== Positive-ion lipids of retina from male Cre-negative control mice ==

Male Cre-negative controls from a study of conditional ABCA1/ABCG1 loss in the retinal pigment epithelium or in macrophages supplied these retinas. The two transporters export cholesterol and phospholipids from cells to lipid-poor apolipoprotein A-I and to HDL. In animals without Cre, neither gene is deleted. Positive-ion detection captures phosphatidylcholines, phosphatidylethanolamines, sphingomyelins, and di- and triacylglycerols.

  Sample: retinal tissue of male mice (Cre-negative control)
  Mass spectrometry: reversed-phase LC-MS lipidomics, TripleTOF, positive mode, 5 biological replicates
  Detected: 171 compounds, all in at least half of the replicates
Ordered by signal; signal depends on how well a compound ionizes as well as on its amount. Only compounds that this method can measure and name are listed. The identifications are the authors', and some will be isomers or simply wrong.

  PC 32:0
  SM 34:1
  PE 40:6
  PE 38:6
  SM 35:1
  PE 38:4
  SM 36:1
  PE P-40:6
  PE 40:7
  PE P-38:6
  PE P-38:4
  SM 36:2
  PE 38:5
  SM 32:2
  PC 35:2
  PE 40:5
  PE P-40:5
  PE 36:4
  LPC 16:0
  PE P-38:5
  PE P-36:4
  PE P-40:4
  SM 34:2
  PE P-36:5
  PE 40:4
  PE 40:8
  PE 34:1
  LPC 18:0
  PE 36:5
  LPE 22:6
  PE 34:2
  DG 38:4
  PE 36:2
  PC P-36:3
  DG 40:6
  PE P-34:0
  PE 38:7
  PE 42:8
  PE P-42:6
  PE P-36:1
  LPE 18:0
  TG 54:6
  DG 38:6
  DG 36:4
  SM 42:2
  PE P-36:2
  PC 32:3
  SM 40:1
  PC P-34:1
  PE 39:6
  PC 40:5
  SM 42:1
  DG 32:0
  TG 50:1
  TG 56:6
  PC 42:9
  LPC P-18:0
  LPC 19:0
  PE 42:7
  PC 35:4
  TG 56:7
  PE 36:6
  PE 38:2
  TG 52:1
  TG 60:12
  TG 52:2
  SM 37:1
  PC 38:4
  LPE 20:4
  LPE 16:0
  TG 54:5
  PC 50:6
  PE P-42:4
  DG 34:0
  PC 40:8
  TG 50:0
  PE 32:1
  PC 42:10
  TG 54:4
  DG 38:5
  TG 52:3
  PC P-32:0
  DG 38:3
  PC P-34:2
  DG 44:12
  PE 34:3
  LPE 18:1
  DG 42:10
  DG 36:3
  TG 56:5
  TG 50:2
  PE 42:5
  PC 38:7
  PE 37:6
  TG 48:1
  SM 37:2
  TG 54:3
  TG 62:12
  SM 33:1
  PC 48:6
  TG 52:4
  SM 39:1
  TG 58:7
  DG 36:1
  SM 41:1
  TG 60:10
  TG 66:18
  TG 56:4
  DG 36:2
  DG 34:2
  TG 54:7
  PE 42:11
  TG 54:2
  PC 42:11
  PC 30:1
  TG 58:6
  SM 41:2
  LPC 16:1
  TG 52:0
  TG 58:10
  TG 58:8
  TG 53:0
  TG 58:9
  DG 36:0
  LPC 20:1
  TG 56:8
  TG 46:0
  PC 40:9
  TG 54:1
  TG 52:6
  PC 42:4
  SM 44:2
  PE P-36:0
  SM 30:1
  TG 52:5
  TG 50:3
  PE 46:10
  TG 62:11
  LPC 22:5
  LPC 15:0
  LPC 14:0
  TG 48:2
  TG 58:5
  TG 46:1
  PC 34:4
  LPE 18:2
  TG 58:11
  TG 60:13
  TG 42:0
  TG 51:1
  LPC 22:4
  DG 40:4
  SM 34:0
  TG 54:8
  TG 50:4
  TG 48:3
  TG 62:14
  LPC P-20:0
  TG 64:15
  TG 49:1
  TG 46:2
  TG 49:2
  TG 44:1
  TG 56:9
  TG 50:5
  TG 64:16
  DG 35:1
  TG 53:1
  TG 44:2
  TG 56:0
  TG 58:1

The top of the list is a typical retinal membrane signature: PC 32:0 (mostly dipalmitoyl), sphingomyelin 34:1, and docosahexaenoic acid-rich PE 40:6 and PE 38:6. Plasmalogen PE species such as PE P-40:6 and PE P-38:6 also rank high. Triacylglycerols are present but mostly far down the list.